# TG 18:0_18:1_19:1

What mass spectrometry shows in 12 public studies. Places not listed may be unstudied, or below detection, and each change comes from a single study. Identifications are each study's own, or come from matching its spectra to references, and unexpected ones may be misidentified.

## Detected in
MIA PaCa-2 cells (Homo sapiens) | 2 studies
Angus cells (Canis lupus familiaris) | 1 study
C2 cells (Canis lupus familiaris) | 1 study
CML6M cells (Canis lupus familiaris) | 1 study
CMT12 cells (Canis lupus familiaris) | 1 study
CMT27 cells (Canis lupus familiaris) | 1 study
D17 cells (Canis lupus familiaris) | 1 study
Den-HSA cells (Canis lupus familiaris) | 1 study
Jones cells (Canis lupus familiaris) | 1 study
Moresco cells (Canis lupus familiaris) | 1 study
OSA8 cells (Canis lupus familiaris) | 1 study
Tyler1 cells (Canis lupus familiaris) | 1 study
Yamane cells (Canis lupus familiaris) | 1 study
whole body (Haemonchus contortus) | 1 study
blood plasma (Homo sapiens) | 1 study
A375 cells (Homo sapiens) | 1 study
HCT116 spheroids (Homo sapiens) | 1 study
HT-29 spheroids (Homo sapiens) | 1 study
PANC-1 cells (Homo sapiens) | 1 study
white adipose tissue (Homo sapiens) | 1 study
adrenal gland (Mus musculus) | 1 study
brown adipose tissue (Mus musculus) | 1 study
ear skin (Mus musculus) | 1 study
kidney (Mus musculus) | 1 study
testis (Mus musculus) | 1 study
white adipose tissue (Mus musculus) | 1 study
adipose tissue (Mus musculus) | 1 study
liver (Mus musculus) | 1 study
CD8+ T cells (Mus musculus) | 1 study